## CHLRE_06g284900v5 – Peptidyl-prolyl cis-trans isomerase, Chlamydomonas reinhardtii

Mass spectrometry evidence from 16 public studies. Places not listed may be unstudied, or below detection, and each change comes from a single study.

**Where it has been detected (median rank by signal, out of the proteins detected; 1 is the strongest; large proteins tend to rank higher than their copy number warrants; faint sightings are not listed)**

* cultured cells — rank 490 of 2400 (14 studies, middle half 440 to 520)

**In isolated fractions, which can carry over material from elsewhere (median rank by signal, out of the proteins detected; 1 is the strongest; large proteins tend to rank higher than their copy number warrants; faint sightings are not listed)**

* cultured cells, extracellular vesicles — rank 260 of 1400 (1 study)
* cultured cells, thylakoids — rank 630 of 2200 (1 study)

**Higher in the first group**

* CP12 deletion vs wild type, at high CO2 [Chlamydomonas reinhardtii CC-4349 cells grown photoautotrophically]: 2.9x (n=6)